== HEATR1 HEAT repeat containing 1 in Chlorocebus sabaeus ==

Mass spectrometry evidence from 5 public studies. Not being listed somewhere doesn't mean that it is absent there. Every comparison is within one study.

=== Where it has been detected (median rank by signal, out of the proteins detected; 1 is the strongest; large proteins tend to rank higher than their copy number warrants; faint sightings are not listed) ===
- COS-7 cells	#840 of 7900 (1 study)
- Vero E6 cells	#860 of 5100 (2 studies, 170 to 1600)
- Vero E6 cells (Chlorocebus sabaeus with Severe acute respiratory syndrome coronavirus 2)	#1700 of 4400 (3 studies, 180 to 1800)

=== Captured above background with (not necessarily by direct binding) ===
- anti-GFP pull-downs from transfected COS7 cells; GFP-Rac1 Q61L pull-down vs GFP alone: quantified only in Rac1 Q61L (n=3)
- anti-GFP pull-downs from transfected COS7 cells; GFP-Rac1 P29S/Q61L pull-down vs GFP alone: quantified only in Rac1 P29S/Q61L (n=3)